Escherichia coli nfo (Endonuclease 4)

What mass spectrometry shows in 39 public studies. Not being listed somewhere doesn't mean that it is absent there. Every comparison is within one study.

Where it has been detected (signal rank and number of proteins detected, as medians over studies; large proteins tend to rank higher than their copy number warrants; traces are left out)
- cultured cells  #1000 of 2000 (33 studies, middle half 870 to 1200)
- cultured cells (Escherichia coli with Escherichia virus T7)  #1300 of 2700 (1 study)
- cultured cells (Escherichia coli with Escherichia phage hildybeyeler)  #1200 of 2400 (1 study)

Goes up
- uropathogenic Escherichia coli CFT073 cells grown in MOPS glucose minimal medium; fur deletion vs wild type, anaerobic growth: 1.8x (n=3)
- uropathogenic Escherichia coli CFT073 cells grown in MOPS glucose minimal medium; aerobic vs anaerobic growth, wild type: 2.3x (n=3)
- Escherichia coli K-12 DH5α cells grown in M9LB medium; exponential phase vs lag phase: 1.8x (n=3)
- OOPS interphase (protein-RNA adducts) from UV-cross-linked Escherichia coli K-12 DH5α cells grown in M9LB medium; exponential phase vs lag phase: 2.9x (n=3)
- Escherichia coli K-12 MG1655 cells grown in Gutnick minimal medium and nitrogen-starved for 24 h; sdsR deletion vs wild type: 1.9x (n=3)
- Escherichia coli K-12 MG1655 cells grown in Gutnick minimal medium and nitrogen-starved for 24 h; hfq deletion vs wild type: 1.9x (n=3)
- Escherichia coli K-12 MG1655 cultures; lon E240K suppressor vs rnpA49 parent, both at 40 C: 1.5x (n=2)
- Escherichia coli K-12 MG1655 cultures; 5x rnpA49 amplification vs rnpA49 parent, both at 40 C: 1.4x (n=2)
- Escherichia coli BW25113 cells grown in Mueller Hinton broth, stationary phase; tolC ybjP double deletion vs wild type, stationary phase: 1.6x (n=3)
- human SNU-C5 colorectal cancer cells; EPEC-1 infection (2 h) vs uninfected: 16x (n=2)
- human SNU-C5 colorectal cancer cells; EPEC-2 infection (2 h) vs uninfected: 14x (n=2)
- human SNU-C5 colorectal cancer cells; EPEC-1 TirAA infection (2 h) vs uninfected: 22x (n=2)

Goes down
- Escherichia coli K-12 DH5α cells grown in M9LB medium; early stationary phase vs exponential phase: 1.3x (n=3)
- OOPS interphase (protein-RNA adducts) from UV-cross-linked Escherichia coli K-12 DH5α cells grown in M9LB medium; early stationary phase vs exponential phase: 1.4x (n=3)
- Escherichia coli BLR(DE3) cells grown in Luria Bertani broth; stationary phase (22 h) vs exponential phase (3 h): 3.6x (n=5)

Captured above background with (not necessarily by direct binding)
- anti-FLAG pull-downs from Escherichia coli K12 lysate with TEV elution; RpoB-SPA pull-down vs untagged K12 mock pull-down: quantified only in RpoB bait (n=3, technical repeats)